Title: Vitis vinifera UDP-arabinopyranose mutase (VIT_14s0083g01100) [F6GVV2]

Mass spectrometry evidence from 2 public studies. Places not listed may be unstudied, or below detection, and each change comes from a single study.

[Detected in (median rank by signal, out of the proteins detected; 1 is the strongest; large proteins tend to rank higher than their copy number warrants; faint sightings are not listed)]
• leaf petiole (Vitis vinifera with Grapevine red blotch virus): no. 2500 of 4000 (1 study)

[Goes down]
• berry mesocarp of Niagara Rosada grapevine | veraison vs pre-veraison | 4.9-fold (n=3)
• berry mesocarp of Niagara Rosada grapevine | post-veraison vs pre-veraison | 8.2-fold (n=3)
• berry mesocarp of Niagara Rosada grapevine | post-veraison vs veraison | 1.6-fold (n=3)